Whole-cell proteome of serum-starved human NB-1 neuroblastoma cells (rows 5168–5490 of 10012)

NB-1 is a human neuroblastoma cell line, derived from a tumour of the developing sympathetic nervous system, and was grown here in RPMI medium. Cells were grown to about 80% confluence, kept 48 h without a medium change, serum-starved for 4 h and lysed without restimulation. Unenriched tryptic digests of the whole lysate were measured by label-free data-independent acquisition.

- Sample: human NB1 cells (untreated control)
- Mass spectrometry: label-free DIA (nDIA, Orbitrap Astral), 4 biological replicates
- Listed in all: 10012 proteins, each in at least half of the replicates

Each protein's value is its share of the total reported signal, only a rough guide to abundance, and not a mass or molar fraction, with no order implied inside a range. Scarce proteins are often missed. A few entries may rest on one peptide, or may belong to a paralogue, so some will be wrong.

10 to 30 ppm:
gene name	accession	description
ABCA3	Q99758	Phospholipid-transporting ATPase ABCA3
ACHE	P22303	Acetylcholinesterase
ACSF3	Q4G176	Malonate--CoA ligase ACSF3, mitochondrial
ADAM15	Q13444	Disintegrin and metalloproteinase domain-containing protein 15
ADPRM	Q3LIE5	Manganese-dependent ADP-ribose/CDP-alcohol diphosphatase
AGPAT2	O15120	1-acyl-sn-glycerol-3-phosphate acyltransferase beta
AGPAT4	Q9NRZ5	1-acyl-sn-glycerol-3-phosphate acyltransferase delta
AGTPBP1	Q9UPW5	Cytosolic carboxypeptidase 1
AKR1C3	P42330	Aldo-keto reductase family 1 member C3
AMFR	Q9UKV5	E3 ubiquitin-protein ligase AMFR
ANGEL2	Q5VTE6	Protein angel homolog 2
ANKRD13A	Q8IZ07	Ankyrin repeat domain-containing protein 13A
ANKRD52	Q8NB46	Serine/threonine-protein phosphatase 6 regulatory ankyrin repeat subunit C
AP4S1	Q9Y587	AP-4 complex subunit sigma-1
APTX	Q7Z2E3	Aprataxin
ARHGAP12	Q8IWW6	Rho GTPase-activating protein 12
ARHGAP29	Q52LW3	Rho GTPase-activating protein 29
ARL10	Q8N8L6	ADP-ribosylation factor-like protein 10
ATG13	O75143	Autophagy-related protein 13
ATN1	P54259	Atrophin-1
ATP8A1	Q9Y2Q0	Phospholipid-transporting ATPase IA
ATP8B1	O43520	Phospholipid-transporting ATPase IC
ATR	Q13535	Serine/threonine-protein kinase ATR
B3GALT6	Q96L58	Beta-1,3-galactosyltransferase 6
B4GALT3	O60512	Beta-1,4-galactosyltransferase 3
BCL9	O00512	B-cell CLL/lymphoma 9 protein
BET1	O15155	BET1 homolog
BLTP2	Q14667	Bridge-like lipid transfer protein family member 2
BRAP	Q7Z569	BRCA1-associated protein
BRD9	Q9H8M2	Bromodomain-containing protein 9
C19orf12	Q9NSK7	Protein C19orf12
CACNA2D2	Q9NY47	Voltage-dependent calcium channel subunit alpha-2/delta-2
CADPS	Q9ULU8	Calcium-dependent secretion activator 1
CASTOR2	A6NHX0	Cytosolic arginine sensor for mTORC1 subunit 2
CCDC90B	Q9GZT6	Coiled-coil domain-containing protein 90B, mitochondrial
CCDC91	Q7Z6B0	Coiled-coil domain-containing protein 91
CCDC92	Q53HC0	Coiled-coil domain-containing protein 92
CDCA5	Q96FF9	Sororin
CDK8	P49336	Cyclin-dependent kinase 8
CDKN1C	P49918	Cyclin-dependent kinase inhibitor 1C
CDR2L	Q86X02	Cerebellar degeneration-related protein 2-like
CEP55	Q53EZ4	Centrosomal protein of 55 kDa
CHN1	P15882	N-chimaerin
CHSY1	Q86X52	Chondroitin sulfate synthase 1
CIZ1	Q9ULV3	Cip1-interacting zinc finger protein
CKAP2L	Q8IYA6	Cytoskeleton-associated protein 2-like
CLCN7	P51798	H(+)/Cl(-) exchange transporter 7
CLEC16A	Q2KHT3	Protein CLEC16A
CLN5	O75503	Bis(monoacylglycero)phosphate synthase CLN5
CLVS1	Q8IUQ0	Clavesin-1
CMTM6	Q9NX76	CKLF-like MARVEL transmembrane domain-containing protein 6
COPRS	Q9NQ92	Coordinator of PRMT5 and differentiation stimulator
COQ7	Q99807	NADPH-dependent 3-demethoxyubiquinone 3-hydroxylase, mitochondrial
CRELD1	Q96HD1	Protein disulfide isomerase CRELD1
CRIPT	Q9P021	Cysteine-rich PDZ-binding protein
CRYL1	Q9Y2S2	Lambda-crystallin homolog
CSNK1G3	Q9Y6M4	Casein kinase I isoform gamma-3
CTCF	P49711	Transcriptional repressor CTCF
CXXC1	Q9P0U4	CXXC-type zinc finger protein 1
CYB561D2	O14569	Transmembrane reductase CYB561D2
CYP2U1	Q7Z449	Cytochrome P450 2U1
CYSTM1	Q9H1C7	Cysteine-rich and transmembrane domain-containing protein 1
DAB2IP	Q5VWQ8	Disabled homolog 2-interacting protein
DBH	P09172	Dopamine beta-hydroxylase
DENND4B	O75064	DENN domain-containing protein 4B
DIAPH3	Q9NSV4	Protein diaphanous homolog 3
DMXL1	Q9Y485	DmX-like protein 1
DNAJB4	Q9UDY4	DnaJ homolog subfamily B member 4
DSCC1	Q9BVC3	Sister chromatid cohesion protein DCC1
DTX3	Q8N9I9	Probable E3 ubiquitin-protein ligase DTX3
EAF1	Q96JC9	ELL-associated factor 1
ECE1	P42892	Endothelin-converting enzyme 1
EEF2K	O00418	Eukaryotic elongation factor 2 kinase
EIF1AD	Q8N9N8	Probable RNA-binding protein EIF1AD
ELP4	Q96EB1	Elongator complex protein 4
EMC6	Q9BV81	ER membrane protein complex subunit 6
EMSY	Q7Z589	BRCA2-interacting transcriptional repressor EMSY
EP300	Q09472	Histone acetyltransferase p300
EPHA2	P29317	Ephrin type-A receptor 2
EPPK1	P58107	Epiplakin
ESS2	Q96DF8	Splicing factor ESS-2 homolog
FAIM	Q9NVQ4	Fas apoptotic inhibitory molecule 1
FAM169A	Q9Y6X4	Soluble lamin-associated protein of 75 kDa
FAM210A	Q96ND0	Protein FAM210A
FAM241B	Q96D05	Protein FAM241B
FAM8A1	Q9UBU6	Protein FAM8A1
FBXO30	Q8TB52	F-box only protein 30
FBXO45	P0C2W1	F-box/SPRY domain-containing protein 1
FKBP14	Q9NWM8	Peptidyl-prolyl cis-trans isomerase FKBP14
FMN2	Q9NZ56	Formin-2
FN1	P02751	Fibronectin
FUT11	Q495W5	GDP-fucose protein O-fucosyltransferase 4
FUT8	Q9BYC5	Alpha-(1,6)-fucosyltransferase
GALC	P54803	Galactocerebrosidase
GATB	O75879	Glutamyl-tRNA(Gln) amidotransferase subunit B, mitochondrial
GFOD2	Q3B7J2	Glucose-fructose oxidoreductase domain-containing protein 2
GLT8D1	Q68CQ7	Glycosyltransferase 8 domain-containing protein 1
GPALPP1	Q8IXQ4	GPALPP motifs-containing protein 1
GPATCH8	Q9UKJ3	G patch domain-containing protein 8
GPX3	P22352	Glutathione peroxidase 3
GRAMD1A	Q96CP6	Protein Aster-A
GULP1	Q9UBP9	PTB domain-containing engulfment adapter protein 1
GXYLT1	Q4G148	Glucoside xylosyltransferase 1
HGSNAT	Q68CP4	Heparan-alpha-glucosaminide N-acetyltransferase
HIRA	P54198	Protein HIRA
HRAS	P01112	GTPase HRas
HTRA1	Q92743	Serine protease HTRA1
IFT74	Q96LB3	Intraflagellar transport protein 74 homolog
INPP1	P49441	Inositol polyphosphate 1-phosphatase
INTS6	Q9UL03	Integrator complex subunit 6
IP6K1	Q92551	Inositol hexakisphosphate kinase 1
IPO13	O94829	Importin-13
ISCA2	Q86U28	Iron-sulfur cluster assembly 2 homolog, mitochondrial
ISOC2	Q96AB3	Isochorismatase domain-containing protein 2
ITGA2	P17301	Integrin alpha-2
ITGA8	P53708	Integrin alpha-8
ITM2B	Q9Y287	Integral membrane protein 2B
ITM2C	Q9NQX7	Integral membrane protein 2C
ITPRIP	Q8IWB1	Inositol 1,4,5-trisphosphate receptor-interacting protein
JUND	P17535	Transcription factor JunD
KANK2	Q63ZY3	KN motif and ankyrin repeat domain-containing protein 2
KAT8	Q9H7Z6	Histone acetyltransferase KAT8
KATNA1	O75449	Katanin p60 ATPase-containing subunit A1
KBTBD2	Q8IY47	Kelch repeat and BTB domain-containing protein 2
KCNH2	Q12809	Voltage-gated inwardly rectifying potassium channel KCNH2
KCNT2	Q6UVM3	Potassium channel subfamily T member 2
KDM1B	Q8NB78	Lysine-specific histone demethylase 2
KDM5D	Q9BY66	Lysine-specific demethylase 5D
KIAA0319L	Q8IZA0	Dyslexia-associated protein KIAA0319-like protein
KIAA1217	Q5T5P2	Sickle tail protein homolog
KIF13A	Q9H1H9	Kinesin-like protein KIF13A
KIF3B	O15066	Kinesin-like protein KIF3B
KLHL42	Q9P2K6	Kelch-like protein 42
KNL1	Q8NG31	Outer kinetochore KNL1 complex subunit KNL1
KRT10	P13645	Keratin, type I cytoskeletal 10
LAGE3	Q14657	EKC/KEOPS complex subunit LAGE3
LENG8	Q96PV6	Leukocyte receptor cluster member 8
LIN9	Q5TKA1	Protein lin-9 homolog
LRCH1	Q9Y2L9	Leucine-rich repeat and calponin homology domain-containing protein 1
LUZP2	Q86TE4	Leucine zipper protein 2
LZTS1	Q9Y250	Leucine zipper putative tumor suppressor 1
MAD2L2	Q9UI95	Mitotic spindle assembly checkpoint protein MAD2B
MAP2K7	O14733	Dual specificity mitogen-activated protein kinase kinase 7
MAPK15	Q8TD08	Mitogen-activated protein kinase 15
MARVELD2	Q8N4S9	MARVEL domain-containing protein 2
MAST2	Q6P0Q8	Microtubule-associated serine/threonine-protein kinase 2
MDK	P21741	Midkine
MED11	Q9P086	Mediator of RNA polymerase II transcription subunit 11
MED19	A0JLT2	Mediator of RNA polymerase II transcription subunit 19
MED28	Q9H204	Mediator of RNA polymerase II transcription subunit 28
METTL2B	Q6P1Q9	tRNA N(3)-cytidine methyltransferase METTL2B
MICU2	Q8IYU8	Calcium uptake protein 2, mitochondrial
MPV17	P39210	Mitochondrial inner membrane protein Mpv17
MTCL2	O94964	Microtubule cross-linking factor 2
MTFR1L	Q9H019	Mitochondrial fission regulator 1-like
MTMR1	Q13613	Phosphatidylinositol-3-phosphate phosphatase MTMR1
MTMR14	Q8NCE2	Phosphatidylinositol-3,5-bisphosphate 3-phosphatase MTMR14
MTO1	Q9Y2Z2	5-taurinomethyluridine-[tRNA] synthase subunit MTO1, mitochondrial
NAA30	Q147X3	N-alpha-acetyltransferase 30
NCAPH2	Q6IBW4	Condensin-2 complex subunit H2
NCR3LG1	Q68D85	Natural cytotoxicity triggering receptor 3 ligand 1
NEDD1	Q8NHV4	Protein NEDD1
NEDD4	P46934	E3 ubiquitin-protein ligase NEDD4
NEU2	Q9Y3R4	Sialidase-2
NFIX	Q14938	Nuclear factor 1 X-type
NFRKB	Q6P4R8	Nuclear factor related to kappa-B-binding protein
NISCH	Q9Y2I1	Nischarin
NLGN1	Q8N2Q7	Neuroligin-1
NLRX1	Q86UT6	NLR family member X1
NMI	Q13287	N-myc-interactor
NOL8	Q76FK4	Nucleolar protein 8
NPC1	O15118	NPC intracellular cholesterol transporter 1
NPR1	P16066	Atrial natriuretic peptide receptor 1
NSG2	Q9Y328	Neuronal vesicle trafficking-associated protein 2
NSMCE4A	Q9NXX6	Non-structural maintenance of chromosomes element 4 homolog A
NTAN1	Q96AB6	Protein N-terminal asparagine amidohydrolase
NTRK1	P04629	High affinity nerve growth factor receptor
NUB1	Q9Y5A7	NEDD8 ultimate buster 1
OGDHL	Q9ULD0	2-oxoglutarate dehydrogenase-like, mitochondrial
ORC6	Q9Y5N6	Origin recognition complex subunit 6
OSTF1	Q92882	Osteoclast-stimulating factor 1
OTUD4	Q01804	OTU domain-containing protein 4
P4HTM	Q9NXG6	Transmembrane prolyl 4-hydroxylase
PALS1	Q8N3R9	Protein PALS1
PANK1	Q8TE04	Pantothenate kinase 1
PCDH1	Q08174	Protocadherin-1
PCDHB8	Q9UN66	Protocadherin beta-8
PCGF6	Q9BYE7	Polycomb group RING finger protein 6
PDIA5	Q14554	Protein disulfide-isomerase A5
PDSS1	Q5T2R2	All trans-polyprenyl-diphosphate synthase PDSS1
PEX16	Q9Y5Y5	Peroxisomal membrane protein PEX16
PGK2	P07205	Phosphoglycerate kinase 2
PGR	P06401	Progesterone receptor
PHC2	Q8IXK0	Polyhomeotic-like protein 2
PHYH	O14832	Phytanoyl-CoA dioxygenase, peroxisomal
PIK3R2	O00459	Phosphatidylinositol 3-kinase regulatory subunit beta
PKMYT1	Q99640	Membrane-associated tyrosine- and threonine-specific cdc2-inhibitory kinase
PLXNA2	O75051	Plexin-A2
PNKD	Q8N490	Probable thioesterase PNKD
PNMA5	Q96PV4	Paraneoplastic antigen-like protein 5
PPCDC	Q96CD2	Phosphopantothenoylcysteine decarboxylase
PPP1R9A	Q9ULJ8	Neurabin-1
PPP2CB	P62714	Serine/threonine-protein phosphatase 2A catalytic subunit beta isoform
PPP6R2	O75170	Serine/threonine-protein phosphatase 6 regulatory subunit 2
PREPL	Q4J6C6	Prolyl endopeptidase-like
PRKG1	Q13976	cGMP-dependent protein kinase 1
PRMT6	Q96LA8	Protein arginine N-methyltransferase 6
PRPF39	Q86UA1	Pre-mRNA-processing factor 39
PRRX1	P54821	Paired mesoderm homeobox protein 1
PRUNE2	Q8WUY3	Protein prune homolog 2
PRXL2B	Q8TBF2	Prostamide/prostaglandin F synthase
PTAR1	Q7Z6K3	Protein prenyltransferase alpha subunit repeat-containing protein 1
PTCD1	O75127	Pentatricopeptide repeat-containing protein 1, mitochondrial
PTEN	P60484	Phosphatidylinositol 3,4,5-trisphosphate 3-phosphatase and dual-specificity protein phosphatase PTEN
PTPN2	P17706	Tyrosine-protein phosphatase non-receptor type 2
PTPRG	P23470	Receptor-type tyrosine-protein phosphatase gamma
PTRH1	Q86Y79	Peptidyl-tRNA hydrolase
PTS	Q03393	6-pyruvoyl tetrahydrobiopterin synthase
RAB11FIP1	Q6WKZ4	Rab11 family-interacting protein 1
RAB39A	Q14964	Ras-related protein Rab-39A
RAB43	Q86YS6	Ras-related protein Rab-43
RAB5IF	Q9BUV8	GEL complex subunit OPTI
RANBP10	Q6VN20	Ran-binding protein 10
RAPGEF6	Q8TEU7	Rap guanine nucleotide exchange factor 6
RASA4B	C9J798	Ras GTPase-activating protein 4B
RASAL2	Q9UJF2	Ras GTPase-activating protein nGAP
RBM24	Q9BX46	RNA-binding protein 24
RELCH	Q9P260	RAB11-binding protein RELCH
RFK	Q969G6	Riboflavin kinase
RIC8B	Q9NVN3	Chaperone Ric-8B
RIGI	O95786	Antiviral innate immune response receptor RIG-I
RIMBP2	O15034	RIMS-binding protein 2
RINT1	Q6NUQ1	RAD50-interacting protein 1
RNF126	Q9BV68	E3 ubiquitin-protein ligase RNF126
RNF31	Q96EP0	E3 ubiquitin-protein ligase RNF31
RPS6KC1	Q96S38	Ribosomal protein S6 kinase delta-1
RPUSD2	Q8IZ73	Pseudouridylate synthase RPUSD2
RRP36	Q96EU6	Ribosomal RNA processing protein 36 homolog
SAMD4B	Q5PRF9	Protein Smaug homolog 2
SASS6	Q6UVJ0	Spindle assembly abnormal protein 6 homolog
SATB1	Q01826	DNA-binding protein SATB1
SBF1	O95248	Myotubularin-related protein 5
SCO2	O43819	Protein SCO2 homolog, mitochondrial
SELENOK	Q9Y6D0	Selenoprotein K
SFT2D3	Q587I9	Vesicle transport protein SFT2C
SGF29	Q96ES7	SAGA-associated factor 29
SH3TC1	Q8TE82	SH3 domain and tetratricopeptide repeat-containing protein 1
SHARPIN	Q9H0F6	Sharpin
SHCBP1	Q8NEM2	SHC SH2 domain-binding protein 1
SIRT5	Q9NXA8	NAD-dependent protein deacylase sirtuin-5, mitochondrial
SIRT6	Q8N6T7	NAD-dependent protein deacylase sirtuin-6
SKI	P12755	Ski oncogene
SKP2	Q13309	S-phase kinase-associated protein 2
SLC12A4	Q9UP95	Solute carrier family 12 member 4
SLC25A25	Q6KCM7	Mitochondrial adenyl nucleotide antiporter SLC25A25
SLC25A36	Q96CQ1	Solute carrier family 25 member 36
SLC2A3	P11169	Solute carrier family 2, facilitated glucose transporter member 3
SLC30A5	Q8TAD4	Proton-coupled zinc antiporter SLC30A5
SLC35G2	Q8TBE7	Solute carrier family 35 member G2
SLC38A1	Q9H2H9	Sodium-coupled neutral amino acid symporter 1
SLC52A2	Q9HAB3	Solute carrier family 52, riboflavin transporter, member 2
SLMAP	Q14BN4	Sarcolemmal membrane-associated protein
SMC5	Q8IY18	Structural maintenance of chromosomes protein 5
SPARC	P09486	SPARC
SPRY4	Q9C004	Protein sprouty homolog 4
SRFBP1	Q8NEF9	Serum response factor-binding protein 1
SSR3	Q9UNL2	Translocon-associated protein subunit gamma
SSU72	Q9NP77	RNA polymerase II subunit A C-terminal domain phosphatase SSU72
STBD1	O95210	Starch-binding domain-containing protein 1
STEEP1	Q9H5V9	STING ER exit protein
STK38L	Q9Y2H1	Serine/threonine-protein kinase 38-like
STX18	Q9P2W9	Syntaxin-18
SVBP	Q8N300	Small vasohibin-binding protein
SYNPO2	Q9UMS6	Synaptopodin-2
SZRD1	Q7Z422	SUZ RNA-binding domain-containing
TAF6L	Q9Y6J9	TAF6-like RNA polymerase II p300/CBP-associated factor-associated factor 65 kDa subunit 6L
TDRD3	Q9H7E2	Tudor domain-containing protein 3
TECPR1	Q7Z6L1	Tectonin beta-propeller repeat-containing protein 1
THG1L	Q9NWX6	Probable tRNA(His) guanylyltransferase
THOC7	Q6I9Y2	THO complex subunit 7
TIMM21	Q9BVV7	Mitochondrial import inner membrane translocase subunit Tim21
TMEM223	A0PJW6	Transmembrane protein 223
TMEM50A	O95807	Transmembrane protein 50A
TMEM65	Q6PI78	Transmembrane protein 65
TMEM68	Q96MH6	DGAT1/2-independent enzyme synthesizing storage lipids
TMEM9	Q9P0T7	Proton-transporting V-type ATPase complex assembly regulator TMEM9
TMF1	P82094	TATA element modulatory factor
TP53I11	O14683	Tumor protein p53-inducible protein 11
TRAFD1	O14545	TRAF-type zinc finger domain-containing protein 1
TRIM3	O75382	Tripartite motif-containing protein 3
TRIM47	Q96LD4	E3 ubiquitin-protein ligase TRIM47
TSC22D4	Q9Y3Q8	TSC22 domain family protein 4
TSEN15	Q8WW01	tRNA-splicing endonuclease subunit Sen15
TTC13	Q8NBP0	Tetratricopeptide repeat protein 13
TTC39C	Q8N584	Tetratricopeptide repeat protein 39C
TWNK	Q96RR1	Twinkle mtDNA helicase
TXNDC16	Q9P2K2	Thioredoxin domain-containing protein 16
TYW5	A2RUC4	tRNA wybutosine-synthesizing protein 5
UBA7	P41226	Ubiquitin-like modifier-activating enzyme 7
UHRF2	Q96PU4	E3 ubiquitin-protein ligase UHRF2
UNC5B	Q8IZJ1	Netrin receptor UNC5B
UNK	Q9C0B0	RING finger protein unkempt homolog
UPF3B	Q9BZI7	Regulator of nonsense transcripts 3B
URGCP	Q8TCY9	Up-regulator of cell proliferation
USP32	Q8NFA0	Ubiquitin carboxyl-terminal hydrolase 32
VAV3	Q9UKW4	Guanine nucleotide exchange factor VAV3
VMP1	Q96GC9	Vacuole membrane protein 1
VPS13D	Q5THJ4	Intermembrane lipid transfer protein VPS13D
WBP4	O75554	WW domain-binding protein 4
XPR1	Q9UBH6	Solute carrier family 53 member 1
ZBTB8OS	Q8IWT0	Protein archease
ZEB1	P37275	Zinc finger E-box-binding homeobox 1
ZFAND6	Q6FIF0	AN1-type zinc finger protein 6
ZFYVE1	Q9HBF4	Zinc finger FYVE domain-containing protein 1
ZGPAT	Q8N5A5	Zinc finger CCCH-type with G patch domain-containing protein
ZMYM4	Q5VZL5	Zinc finger MYM-type protein 4
ZNF185	O15231	Zinc finger protein 185
ZNF592	Q92610	Zinc finger protein 592
ZNF622	Q969S3	Cytoplasmic 60S subunit biogenesis factor ZNF622
ZNF629	Q9UEG4	Zinc finger protein 629
ZNF830	Q96NB3	Zinc finger protein 830
ZSWIM8	A7E2V4	Zinc finger SWIM domain-containing protein 8
ZWINT	O95229	Outer kinetochore KNL1 complex subunit ZWINT